Title: ORF6 protein (6), Severe acute respiratory syndrome coronavirus 2

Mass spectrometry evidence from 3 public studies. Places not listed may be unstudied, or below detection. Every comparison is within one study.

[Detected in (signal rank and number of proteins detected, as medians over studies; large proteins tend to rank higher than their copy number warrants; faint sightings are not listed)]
• A549 cells (Homo sapiens with Severe acute respiratory syndrome coronavirus 2) — no. 4300 of 7500 (1 study)

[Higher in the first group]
• SARS-CoV-2 infection (24 h) vs mock [human A549-ACE2 cells]: quantified only in SARS-CoV-2 24 h (n=4)
• SARS-CoV-2 infection (24 h) vs mock [Vero E6 African green monkey kidney cells]: 11x (n=3)

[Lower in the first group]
• nsp15 H235A EndoU mutant vs wild-type SARS-CoV-2 (72 h) [human stem cell-derived lung alveolar type II epithelial cells]: 2.5x (n=3)
• nsp15 K290A EndoU mutant vs wild-type SARS-CoV-2 (72 h) [human stem cell-derived lung alveolar type II epithelial cells]: 4.7x (n=3)

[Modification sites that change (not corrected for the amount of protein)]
• K42 ubiquitination (GlyGly-Lys) (P0DTC6): SARS-CoV-2 infection (24 h) vs mock [human A549-ACE2 cells]: quantified only in SARS-CoV-2 24 h (n=4)
• K48 ubiquitination (GlyGly-Lys) (P0DTC6): SARS-CoV-2 infection (24 h) vs mock [human A549-ACE2 cells]: quantified only in SARS-CoV-2 24 h (n=4)